**Pseudomonas aeruginosa PA4769 (Pyruvate dehydrogenase complex repressor)**

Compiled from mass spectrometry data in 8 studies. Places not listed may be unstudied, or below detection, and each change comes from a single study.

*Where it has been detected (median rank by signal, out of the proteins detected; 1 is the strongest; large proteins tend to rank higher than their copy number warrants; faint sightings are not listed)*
cultured cells (Pseudomonas aeruginosa with Pseudomonas phage WCHPA-P1)	no. 1700 of 3400 (1 study)
cultured cells (Pseudomonas aeruginosa with Pseudomonas phage phiKZ)	no. 1800 of 3300 (1 study)
cultured cells	no. 1900 of 3300 (5 studies, 1700 to 2800)

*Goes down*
hydrogen peroxide (2 h) vs untreated 2 h control, in Pseudomonas aeruginosa clinical isolate LESB58 grown in cation-adjusted Mueller-Hinton broth: 2.3x (n=4)

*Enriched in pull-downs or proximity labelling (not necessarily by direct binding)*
heme probe IW02 vs DMSO, in probe-labelled, biotin-enriched proteins from Pseudomonas aeruginosa PAO1 cells: 2.2x (n=4)
100 µM D3 probe enrichment vs DMSO, in streptavidin enrichments of D3 probe-labelled proteins from Pseudomonas aeruginosa PAO1 cells: 2.8x (n=4)